CELE_Y50D4C.3, Survival of motor neuron-related-splicing factor 30, Caenorhabditis elegans

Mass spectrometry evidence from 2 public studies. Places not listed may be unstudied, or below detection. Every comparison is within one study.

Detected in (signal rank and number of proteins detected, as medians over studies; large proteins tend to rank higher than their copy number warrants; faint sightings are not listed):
  young adult	#3000 of 5400 (1 study)

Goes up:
  day 5 vs day 1 of adulthood, wild type — whole adult C. elegans worms — 2.1× (n=4)
  day 15 vs day 1 of adulthood, wild type — whole adult C. elegans worms — 3.7× (n=4)